# Coagulation factor X (F10) in Sus scrofa

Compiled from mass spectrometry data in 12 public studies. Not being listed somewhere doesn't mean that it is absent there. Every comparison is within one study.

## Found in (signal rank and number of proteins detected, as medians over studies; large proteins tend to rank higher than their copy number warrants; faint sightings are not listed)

• blood plasma; #96 of 1000 (1 study)
• blood serum; #100 of 320 (1 study)
• cerebrospinal fluid; #210 of 740 (1 study)
• pancreas; #1700 of 6900 (1 study)
• liver; #1700 of 5600 (1 study)
• lung; #1900 of 4600 (1 study)
• granulosa cells; #1900 of 3700 (2 studies, 1600 to 2100)
• right atrium; #2900 of 5200 (1 study)
• left ventricle; #3400 of 5000 (1 study)
• lung; #3800 of 6100 (1 study)

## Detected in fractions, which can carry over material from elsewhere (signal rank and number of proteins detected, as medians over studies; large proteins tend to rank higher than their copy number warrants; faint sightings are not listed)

• blood plasma, depleted of abundant proteins; #71 of 1100 (1 study)

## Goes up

• longissimus dorsi muscle of large-body Lijiang pigs; 6 months vs 0 months old, large-body Lijiang pigs: 1.8× (n=3)
• longissimus dorsi muscle of small-body Lijiang pigs; 6 months vs 0 months old, small-body Lijiang pigs: 2.6× (n=3)

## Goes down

• blood plasma of female Yorkshire pigs depleted of abundant proteins, 36 h into the experiment; abdominal sepsis with early APRV vs sham laparotomy: 1.9× (n=4)